Title: S-phase kinase associated protein 1 (SKP1) in Chlorocebus sabaeus

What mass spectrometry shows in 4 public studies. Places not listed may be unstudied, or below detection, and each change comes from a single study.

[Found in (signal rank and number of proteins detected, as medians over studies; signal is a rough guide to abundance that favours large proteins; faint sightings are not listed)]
* COS-7 cells; no. 490 of 7900 (1 study)
* Vero E6 cells; no. 1900 of 5100 (2 studies, 1800 to 2000)
* Vero E6 cells (Chlorocebus sabaeus with Severe acute respiratory syndrome coronavirus 2); no. 2000 of 4400 (3 studies, 1300 to 2700)